At1g48930 (Endoglucanase 5), Arabidopsis thaliana [Q9M995]

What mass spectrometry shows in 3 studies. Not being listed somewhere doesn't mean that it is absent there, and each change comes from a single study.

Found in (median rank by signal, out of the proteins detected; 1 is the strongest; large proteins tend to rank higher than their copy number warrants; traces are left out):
- seed: no. 3500 of 7800 (1 study)

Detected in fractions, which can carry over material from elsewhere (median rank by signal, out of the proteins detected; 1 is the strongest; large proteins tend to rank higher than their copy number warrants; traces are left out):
- root, plasma membrane: no. 680 of 4800 (1 study)

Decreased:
- Cvi-0 vs Col-0, imbibed seeds, polysomal fraction, in seeds of Arabidopsis thaliana accession Cvi-0 vs seeds of Arabidopsis thaliana accession Col-0: 6.8x (n=3)